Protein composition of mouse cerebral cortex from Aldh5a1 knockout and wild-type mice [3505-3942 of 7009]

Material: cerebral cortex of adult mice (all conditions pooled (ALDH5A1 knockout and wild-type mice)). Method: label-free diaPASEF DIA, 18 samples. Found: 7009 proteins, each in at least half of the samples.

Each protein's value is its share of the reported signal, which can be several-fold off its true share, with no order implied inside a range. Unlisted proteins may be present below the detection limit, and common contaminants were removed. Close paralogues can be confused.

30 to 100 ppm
Alanyl-tRNA editing protein Aarsd1 (Aarsd1); Cholesterol transporter ABCA5 (Abca5); ATP-binding cassette sub-family F member 2 (Abcf2); Putative protein-lysine deacylase ABHD14B (Abhd14b); (Lyso)-N-acylphosphatidylethanolamine lipase (Abhd4); Arf-GAP with coiled-coil, ANK repeat and PH domain-containing protein (Acap2); Golgi resident protein GCP60 (Acbd3); Angiotensin-converting enzyme (Ace); N-acyl-aliphatic-L-amino acid amidohydrolase (Acy1); Disintegrin and metalloproteinase domain-containing protein 10 (Adam10); Adenylate cyclase type 6 (Adcy6); Adenylate cyclase type 8 (Adcy8); Adipose-secreted signaling protein (Adissp); 2-aminoethanethiol dioxygenase (Ado); Adenylosuccinate synthetase isozyme 1 (Adss1); Uncharacterized protein C11orf96 homolog (Ag2); A-kinase anchor protein 10, mitochondrial (Akap10).
Delta-1-pyrroline-5-carboxylate synthase (Aldh18a1); Alpha-1,2-mannosyltransferase ALG9 (Alg9); Alsin (Als2); Alpha-methylacyl-CoA racemase (Amacr); Protein AMN1 homolog (Amn1); AMP deaminase 3 (Ampd3); AP-1 complex subunit sigma-2 (Ap1s2); Methylthioribulose-1-phosphate dehydratase (Apip); Brefeldin A-inhibited guanine nucleotide-exchange protein 1 (Arfgef1); Rho GTPase-activating protein 12 (Arhgap12); Rho GDP-dissociation inhibitor 2 (Arhgdib); Rho guanine nucleotide exchange factor 11 (Arhgef11); Rho guanine nucleotide exchange factor 12 (Arhgef12); ADP-ribosylation factor-like protein 6 (Arl6); Armadillo repeat-containing protein 10 (Armc10); Ankyrin repeat and SOCS box protein 6 (Asb6); Acid-sensing ion channel 1 (Asic1).
Aspartate beta-hydroxylase domain-containing protein 1 (Asphd1); Astrotactin-2 (Astn2); Calcium-transporting ATPase type 2C member 1 (Atp2c1); ATP synthase mitochondrial F1 complex assembly factor 1 (Atpaf1); Galactosylgalactosylxylosylprotein 3-beta-glucuronosyltransferase 3 (B3gat3); Beta-1,4-glucuronyltransferase 1 (B4gat1); BAG family molecular chaperone regulator 4 (Bag4); B-cell receptor-associated protein 31 (Bcap31); Bridge-like lipid transfer protein family member 3B (Bltp3b); Bone morphogenetic protein receptor type-2 (Bmpr2); BLOC-1-related complex subunit 5 (Borcs5); BMP/retinoic acid-inducible neural-specific protein 3 (Brinp3); Complement C1q subcomponent subunit C (C1qc); Carbonic anhydrase-related protein 10 (Ca10); Calcium binding protein 1 (Cabp1); Voltage-dependent calcium channel subunit alpha-2/delta-2 (Cacna2d2); Calmodulin regulated spectrin-associated protein 1 (Camsap1).
Cullin-associated NEDD8-dissociated protein 2 (Cand2); Voltage-dependent calcium channel beta subunit-associated regulatory protein (Cbarp); E3 ubiquitin-protein ligase Hakai (Cbll1); 3-oxoacyl-[acyl-carrier-protein] reductase (Cbr4); Coiled-coil and C2 domain-containing protein 1A (Cc2d1a); Coiled-coil domain-containing protein 127 (Ccdc127); Coiled-coil domain-containing protein 25 (Ccdc25); Coiled-coil domain-containing protein 43 (Ccdc43); Girdin (Ccdc88a); Coiled-coil domain-containing protein 9 (Ccdc9); Coiled-coil domain-containing protein 92 (Ccdc92); Cyclin-Y-like protein 1 (Ccnyl1); Copper chaperone for superoxide dismutase (Ccs); CD151 antigen (Cd151); CD44 antigen (Cd44); Hsp90 co-chaperone Cdc37-like 1 (Cdc37l1); Pre-mRNA-processing factor 17 (Cdc40).
Cadherin-8 (Cdh8); Cyclin-dependent kinase 17 (Cdk17); Cyclin-dependent kinase-like 5 (Cdkl5); Ceramide synthase 2 (Cers2); Muscarinic acetylcholine receptor M4 (Chrm4); Probable cytosolic iron-sulfur protein assembly protein CIAO1 (Ciao1); Citramalyl-CoA lyase, mitochondrial (Clybl); CCR4-NOT transcription complex subunit 2 (Cnot2); Protein canopy homolog 3 (Cnpy3); Contactin-2 (Cntn2); Contactin-4 (Cntn4); Contactin-associated protein-like 4 (Cntnap4); Conserved oligomeric Golgi complex subunit 7 (Cog7); COMM domain-containing protein 1 (Commd1); COMM domain-containing protein 6 (Commd6); COP9 signalosome complex subunit 5 (Cops5); Coenzyme Q-binding protein COQ10 homolog B, mitochondrial (Coq10a).
Cytochrome c oxidase subunit 7A2-like, mitochondrial (Cox7a2l); Cytoplasmic polyadenylation element binding protein 3 (Cpeb3); Carnitine O-palmitoyltransferase 1, liver isoform (Cpt1a); Carnitine O-acetyltransferase (Crat); Cyclic AMP-responsive element-binding protein 1 (Creb1); Ciliary rootlet coiled-coil protein 2 (Crocc2); Peroxisomal carnitine O-octanoyltransferase (Crot); Quinone oxidoreductase-like protein 1 (Cryzl1); Cysteine sulfinic acid decarboxylase (Csad); Cleavage stimulation factor subunit 1 (Cstf1); Cleavage stimulation factor subunit 3 (Cstf3); Centriolar satellite-associated tubulin polyglutamylase complex regulator 1 (Cstpp1); Di-N-acetylchitobiase (Ctbs); Beta-catenin-like protein 1 (Ctnnbl1); RNA polymerase-associated protein CTR9 homolog (Ctr9); unspecific monooxygenase (Cyp2j9); Aspartate--tRNA ligase, mitochondrial (Dars2).
DDB1- and CUL4-associated factor 6 (Dcaf6); DCN1-like protein 1 (Dcun1d1); DDHD domain containing 1 (Ddhd1); Probable ATP-dependent RNA helicase DDX23 (Ddx23); Protein DEK (Dek); DNA fragmentation factor subunit alpha (Dffa); ATP-dependent RNA helicase DHX15 (Dhx15); Exosome complex exonuclease RRP44 (Dis3); Disks large-associated protein 3 (Dlgap3); DnaJ homolog subfamily C member 24 (Dnajc24); DnaJ homolog subfamily C member 3 (Dnajc3); DnaJ homolog subfamily C member 8 (Dnajc8); Dedicator of cytokinesis protein 4 (Dock4); Dipeptidyl peptidase 8 (Dpp8); Dynein light chain 2, cytoplasmic (Dynll2); Dynein light chain Tctex-type 3 (Dynlt3); Dual specificity tyrosine-phosphorylation-regulated kinase 1A (Dyrk1a).
Evolutionarily conserved signaling intermediate in Toll pathway, mitochondrial (Ecsit); Elongation factor-like GTPase 1 (Efl1); Protein EFR3 homolog A (Efr3a); EH domain-binding protein 1 (Ehbp1); EH domain-containing protein 4 (Ehd4); Engulfment and cell motility protein 1 (Elmo1); Elongator complex protein 5 (Elp5); Embigin (Emb); Ectonucleotide pyrophosphatase/phosphodiesterase family member 5 (Enpp5); Ectonucleoside triphosphate diphosphohydrolase 1 (Entpd1); Protein ENTREP2 (Entrep2); Protein 4.1 (Epb41); Ephrin type-B receptor 3 (Ephb3); Bifunctional epoxide hydrolase 2 (Ephx2); Epidermal growth factor receptor kinase substrate 8 (Eps8); Protein FAM107B (Fam107b); Protein FAM171A2 (Fam171a2).
Protein FAM177A1 (Fam177a1); Protein FAM98A (Fam98a); Fibulin-5 (Fbln5); F-box/LRR-repeat protein 15 (Fbxl15); L-fucose kinase (Fcsk); Fibroblast growth factor 1 (Fgf1); Fibrinogen gamma chain (Fgg); FHF complex subunit HOOK-interacting protein 1B (Fhip1b); Polyphosphoinositide phosphatase (Fig4); Protein farnesyltransferase/geranylgeranyltransferase type-1 subunit alpha (Fnta); Protein farnesyltransferase subunit beta (Fntb); FRY like transcription coactivator (Fryl); FSD1-like protein (Fsd1l); Alpha-ketoglutarate-dependent dioxygenase FTO (Fto); Alpha-(1,6)-fucosyltransferase (Fut8); Glucose-6-phosphatase 3 (G6pc3); Gamma-aminobutyric acid receptor-associated protein-like 1 (Gabarapl1).
Gamma-aminobutyric acid receptor subunit alpha-3 (Gabra3); Gigaxonin (Gan); Trifunctional purine biosynthetic protein adenosine-3 (Gart); Glutamyl-tRNA(Gln) amidotransferase subunit B, mitochondrial (Gatb); Glycine amidinotransferase, mitochondrial (Gatm); Lysosomal acid glucosylceramidase (Gba1); Stalled ribosome sensor GCN1 (Gcn1); FAD-linked sulfhydryl oxidase ALR (Gfer); Geranylgeranyl pyrophosphate synthase (Ggps1); Beta-galactosidase (Glb1); Glycolipid transfer protein (Gltp); Cytokine-like nuclear factor N-PAC (Glyr1); N-acetylglucosamine-6-sulfatase (Gns); Golgin A2 (Golga2); Golgin subfamily A member 7B (GOLGA7B); GPI-anchor transamidase component GPAA1 (Gpaa1); Glypican-5 (Gpc5).
Probable G-protein coupled receptor 162 (Gpr162); Alanine aminotransferase 1 (Gpt); Protein Aster-B (Gramd1b); Glutamate receptor ionotropic, delta-1 (Grid1); Metabotropic glutamate receptor 1 (Grm1); Gasdermin-E (Gsdme); Glutathione synthetase (Gss); Glutathione S-transferase kappa 1 (Gstk1); Potassium/sodium hyperpolarization-activated cyclic nucleotide-gated channel 2 (Hcn2); Protein deacetylase HDAC6 (Hdac6); HECT domain E3 ubiquitin protein ligase 4 (Hectd4); Hexosaminidase D (Hexd); Protein HID1 (Hid1); Histamine N-methyltransferase (Hnmt); Islet cell autoantigen 1 (Ica1); Immunoglobulin heavy constant gamma 2B (Ighg2b); Protein Red (Ik).
Interleukin-1 receptor accessory protein-like 1 (Il1rapl1); Interferon regulatory factor 3 (Irf3); Immunity-related GTPase family M protein 1 (Irgm1); Immunoglobulin superfamily containing leucine-rich repeat protein 2 (Islr2); Integrin alpha-V (Itgav); Integrin beta-8 (Itgb8); Inter-alpha-trypsin inhibitor heavy chain H2 (Itih2); Protein jagunal homolog 1 (Jagn1); Voltage-gated potassium channel subunit beta-1 (Kcnab1); Calsenilin (Kcnip3); Potassium channel tetramerisation domain containing 1 (Kctd1); 3-ketodihydrosphingosine reductase (Kdsr); Kelch-like protein 22 (Klhl22); Laminin subunit gamma-1 (Lamc1); Ragulator complex protein LAMTOR2 (Lamtor2); La-related protein 4 (Larp4); La-related protein 4B (Larp4b).
Lipid droplet-associated hydrolase (Ldah); LETM1 domain-containing protein 1 (Letmd1); LIM and senescent cell antigen-like-containing domain protein 1 (Lims1); Lipase maturation factor 1 (Lmf1); Lysophosphatidylcholine acyltransferase 1 (Lpcat1); Leucine-rich repeat-containing protein 4C (Lrrc4c); Volume-regulated anion channel subunit LRRC8A (Lrrc8a); Leucine rich repeat (in FLII) interacting protein 1 (Lrrfip1); Leucine-rich repeat transmembrane neuronal protein 1 (Lrrtm1); Leucine-rich repeat transmembrane neuronal protein 4 (Lrrtm4); E3 ubiquitin-protein ligase LRSAM1 (Lrsam1); Lumican (Lum); Ly-6/neurotoxin-like protein 1 (Lynx1); Protein LZIC (Lzic); Dolichyl-diphosphooligosaccharide--protein glycosyltransferase subunit MAGT1 (Magt1); Mesencephalic astrocyte-derived neurotrophic factor (Manf); Mitogen-activated protein kinase kinase kinase 10 (Map3k10).
C-Jun-amino-terminal kinase-interacting protein 3 (Mapk8ip3); Matrilin-4 (Matn4); Malonyl-CoA-acyl carrier protein transacylase, mitochondrial (Mcat); MAM domain-containing glycosylphosphatidylinositol anchor protein 2 (Mdga2); Myocyte-specific enhancer factor 2C (Mef2c); Microsomal glutathione S-transferase 1 (Mgst1); MICAL-like protein 1 (Micall1); Calcium uptake protein 1, mitochondrial (Micu1); Calcium uptake protein 3, mitochondrial (Micu3); Mitoguardin 1 (Miga1); Muscular LMNA-interacting protein (Mlip); Protein AF1q (Mllt11); Methylmalonic aciduria type A homolog, mitochondrial (Mmaa); Protein MON2 homolog (Mon2); Membrane associated guanylate kinase-like protein (Mpp3); Metallophosphoesterase MPPED2 (Mpped2); Myosin phosphatase Rho-interacting protein (Mprip).
Large ribosomal subunit protein bL19m (Mrpl19); Large ribosomal subunit protein mL41 (Mrpl41); Large ribosomal subunit protein mL46 (Mrpl46); Large ribosomal subunit protein mL54 (Mrpl54); Small ribosomal subunit protein uS11m (Mrps11); Small ribosomal subunit protein bS21m (Mrps21); Small ribosomal subunit protein mS27 (Mrps27); Small ribosomal subunit protein mS31 (Mrps31); Small ribosomal subunit protein uS7m (Mrps7); NADH-ubiquinone oxidoreductase chain 2 (mt-Nd2); Phosphatidylinositol-3-phosphate phosphatase MTMR1 (Mtmr1); NADH-ubiquinone oxidoreductase chain 5 (Mtnd5); Unconventional myosin-Ib (Myo1b); Myogenesis-regulating glycosidase (Myorg); N-alpha-acetyltransferase 50 (Naa50); N-acylethanolamine-hydrolyzing acid amidase (Naaa); Nucleus accumbens-associated protein 1 (Nacc1).
NAD kinase 2, mitochondrial (Nadk2); Asparaginyl-tRNA synthetase (Nars2); Nuclear cap-binding protein subunit 1 (Ncbp1); Nuclear cap-binding protein subunit 2 (Ncbp2); NEDD4 family-interacting protein 1 (Ndfip1); NADH dehydrogenase [ubiquinone] 1 alpha subcomplex assembly factor 4 (Ndufaf4); Neuropilin and tolloid-like protein 2 (Neto2); Nuclear factor 1 A-type (Nfia); Nuclear factor 1 B-type (Nfib); 7-methylguanosine phosphate-specific 5'-nucleotidase (Nt5c3b); Nucleobindin-2 (Nucb2); FMR1-interacting protein NUFIP2 (Nufip2); Nuclear pore complex protein Nup160 (Nup160); Nucleoporin p58/p45 (Nup58); Nuclear pore glycoprotein p62 (Nup62); Neuronal tyrosine-phosphorylated phosphoinositide-3-kinase adapter 2 (Nyap2); Protein OSCP1 (Oscp1).
Oxidoreductase NAD-binding domain-containing protein 1 (Oxnad1); 3-oxoacyl-[acyl-carrier-protein] synthase, mitochondrial (Oxsm); Putative monooxygenase p33MONOX (P33monox); Serine/threonine-protein kinase PAK 5 (Pak5); Poly [ADP-ribose] polymerase 1 (Parp1); Proliferating cell nuclear antigen (Pcna); Neuroendocrine convertase 2 (Pcsk2); Choline-phosphate cytidylyltransferase A (Pcyt1a); Programmed cell death protein 4 (Pdcd4); Phosducin-like protein 3 (Pdcl3); 2',5'-phosphodiesterase 12 (Pde12); PDZ and LIM domain protein 4 (Pdlim4); ENH isoform 1d (Pdlim5); Protein pelota homolog (Pelo); Phagosome assembly factor 1 (Phaf1); Phosphorylase b kinase gamma catalytic chain, skeletal muscle/heart isoform (Phkg1); Phosphoethanolamine/phosphocholine phosphatase (Phospho1).
GPI ethanolamine phosphate transferase 3, catalytic subunit (Pigo); Phosphatidylinositol 4,5-bisphosphate 3-kinase catalytic subunit alpha isoform (Pik3ca); Phosphatidylinositol 3-kinase regulatory subunit alpha (Pik3r1); Peptidyl-prolyl cis-trans isomerase NIMA-interacting 4 (Pin4); Pleckstrin homology domain-containing family A member 6 (Plekha6); Phosphomevalonate kinase (Pmvk); DNA-directed RNA polymerase II subunit RPB2 (Polr2b); DNA-directed RNA polymerases I, II, and III subunit RPABC3 (Polr2h); Amidophosphoribosyltransferase (Ppat); Liprin-alpha 4 (Ppfia4); Peptidyl-prolyl cis-trans isomerase-like 4 (Ppil4); Protein phosphatase 1L (Ppm1l); Serine/threonine-protein phosphatase 2A 55 kDa regulatory subunit B beta isoform (Ppp2r2b); Serine/threonine-protein phosphatase 2B catalytic subunit gamma isoform (Ppp3cc); Serine/threonine-protein phosphatase 4 regulatory subunit 3A (Ppp4r3a); Serine/threonine-protein phosphatase 6 catalytic subunit (Ppp6c); Protein phosphatase PTC7 homolog (Pptc7).
Lysosomal Pro-X carboxypeptidase (Prcp); 5'-AMP-activated protein kinase catalytic subunit alpha-1 (Prkaa1); 5'-AMP-activated protein kinase catalytic subunit alpha-2 (Prkaa2); 5'-AMP-activated protein kinase subunit gamma-2 (Prkag2); U4/U6 small nuclear ribonucleoprotein Prp31 (Prpf31); Pre-mRNA-processing factor 40 homolog A (Prpf40a); Pre-mRNA-processing factor 40 homolog B (Prpf40b); Proteasome activator complex subunit 3 (Psme3); Prostaglandin E synthase 2 (Ptges2); Protein tyrosine phosphatase type IVA 3 (Ptp4a3); Phosphatidylglycerophosphatase and protein-tyrosine phosphatase 1 (Ptpmt1); Tyrosine-protein phosphatase non-receptor type 2 (Ptpn2); Tyrosine-protein phosphatase non-receptor type 9 (Ptpn9); Receptor-type tyrosine-protein phosphatase F (Ptprf); Receptor-type tyrosine-protein phosphatase eta (Ptprj); Pumilio homolog 1 (Pum1); Pumilio homolog 2 (Pum2).
Poliovirus receptor (Pvr); Uncharacterized protein C1orf50 homolog (Q5EBG8); Rab11 family-interacting protein 2 (Rab11fip2); Rab11 family-interacting protein 5 (Rab11fip5); Geranylgeranyl transferase type-2 subunit beta (Rabggtb); RAF proto-oncogene serine/threonine-protein kinase (Raf1); Ral GTPase-activating protein subunit beta (Ralgapb); Ran-binding protein 9 (Ranbp9); Splicing factor 45 (Rbm17); RNA-binding protein 24 (Rbm24/Rbm38); RNA-binding protein 25 (Rbm25); RCC1 and BTB domain-containing protein 2 (Rcbtb2); RELT-like protein 2 (Rell2); RalBP1-associated Eps domain-containing protein 1 (Reps1); Oligoribonuclease, mitochondrial (Rexo2); Rho-related GTP-binding protein RhoG (Rhog); Regulating synaptic membrane exocytosis protein 4 (Rims4).
E3 ubiquitin-protein ligase RMND5A (Rmnd5a); E3 ubiquitin-protein ligase BRE1A (Rnf20); Ras-related protein R-Ras (Rras); RUS family member 1 (Rusf1); Protein S100-A16 (S100a16); Sphingosine 1-phosphate receptor 1 (S1pr1); Deoxynucleoside triphosphate triphosphohydrolase SAMHD1 (Samhd1); Sarcosine dehydrogenase, mitochondrial (Sardh); SR-related and CTD-associated factor 4 (Scaf4); SR-related and CTD-associated factor 8 (Scaf8); Secernin-2 (Scrn2); Succinate dehydrogenase assembly factor 2, mitochondrial (Sdhaf2); Protein transport protein Sec16A (Sec16a); Translocation protein SEC62 (Sec62); Nucleoporin SEH1 (Seh1l); Protein adenylyltransferase SelO, mitochondrial (Selenoo); Thioredoxin reductase-like selenoprotein T (Selenot).
Selenoprotein W (Selenow); Alpha-1-antitrypsin 1-2 (Serpina1b); Splicing factor 3A subunit 2 (Sf3a2); SHC-transforming protein 3 (Shc3); Superkiller complex protein 8 (Skic8); Natural resistance-associated macrophage protein 2 (Slc11a2); Sodium-dependent phosphate transporter 2 (Slc20a2); Mitochondrial dicarboxylate carrier (Slc25a10); Mitochondrial thiamine pyrophosphate carrier (Slc25a19); Proton myo-inositol cotransporter (Slc2a13); Proton-coupled zinc antiporter SLC30A9, mitochondrial (Slc30a9); High affinity copper uptake protein 1 (Slc31a1); High affinity cationic amino acid transporter 1 (Slc7a1); Sodium/hydrogen exchanger 6 (Slc9a6); STE20-like serine/threonine-protein kinase (Slk); Mothers against decapentaplegic homolog 2 (Smad2); SWI/SNF-related matrix-associated actin-dependent regulator of chromatin subfamily A member 2 (Smarca2).
Guanine nucleotide exchange protein SMCR8 (Smcr8); Survival of motor neuron-related-splicing factor 30 (Smndc1); Sphingomyelin phosphodiesterase 2 (Smpd2); Protein-lysine N-trimethyltransferase SMYD5 (Smyd5); SNF-related serine/threonine-protein kinase (Snrk); Sorting nexin-13 (Snx13); Signal peptidase complex subunit 3 (Spcs3); Cytospin-A (Specc1l); Mitochondrial inner membrane m-AAA protease component paraplegin (Spg7); Sphingosine kinase 2 (Sphk2); Testican-1 (Spock1); Protein sprouty homolog 2 (Spry2); Splicing regulatory glutamine/lysine-rich protein 1 (Srek1); Signal recognition particle 14 kDa protein (Srp14); Signal recognition particle subunit SRP72 (Srp72); Signal recognition particle 9 kDa protein (Srp9); Signal transducer and activator of transcription (Stat1).
Metalloreductase STEAP3 (Steap3); Syntaxin-8 (Stx8); FACT complex subunit SPT16 (Supt16h); Synapse differentiation-inducing gene protein 1 (Syndig1); Nesprin-1 (Syne1); Synaptotagmin-11 (Syt11); Synaptotagmin III (Syt3); Synaptotagmin-5 (Syt5); Protachykinin-1 (Tac1); Threonine--tRNA ligase, mitochondrial (Tars2); Tax1-binding protein 3 (Tax1bp3); TBC1 domain family member 17 (Tbc1d17); Testis-expressed protein 10 (Tex10); Testis-expressed protein 264 homolog (Tex264); THO complex subunit 3 (Thoc3); THO complex subunit 6 homolog (Thoc6); Transmembrane emp24 domain-containing protein 2 (Tmed2).
Transmembrane emp24 domain-containing protein 4 (Tmed4); Transmembrane protein 263 (Tmem263); Transmembrane protein with metallophosphoesterase domain (Tmppe); Methyltransferase like 7A1 (Tmt1a); Translocating chain-associated membrane protein 1 (Tram1); Trafficking protein particle complex 8 (Trappc8); Transient receptor potential cation channel subfamily V member 2 (Trpv2); Tetratricopeptide repeat protein 9C (Ttc9c); Alpha-tocopherol transfer protein-like (Ttpal); Ubiquitin-conjugating enzyme E2 G1 (Ube2g1); Ubiquitin-conjugating enzyme E2 J1 (Ube2j1); Serine/threonine-protein kinase ULK3 (Ulk3); Ubiquitin carboxyl-terminal hydrolase 20 (Usp20); Ubiquitin carboxyl-terminal hydrolase 24 (Usp24); Vesicle-associated membrane protein 7 (Vamp7); Intermembrane lipid transfer protein VPS13C (Vps13c); Vacuolar protein sorting-associated protein 37C (Vps37c).
WASH complex subunit 1 (Washc1); WW domain-binding protein 11 (Wbp11); WD repeat and FYVE domain-containing protein 3 (Wdfy3); WD repeat-containing protein 26 (Wdr26); Y-box-binding protein 1 (Ybx1); Protein YIPF6 (Yipf6); Zinc finger and BTB domain-containing protein 7A (Zbtb7a); Palmitoyltransferase ZDHHC17 (Zdhhc17); Zinc finger RNA binding protein 2 (Zfr2); Zinc finger FYVE domain-containing protein 1 (Zfyve1); Zinc finger SWIM domain-containing protein 8 (Zswim8); Protein zyg-11 homolog B (Zyg11b); Zyxin (Zyx).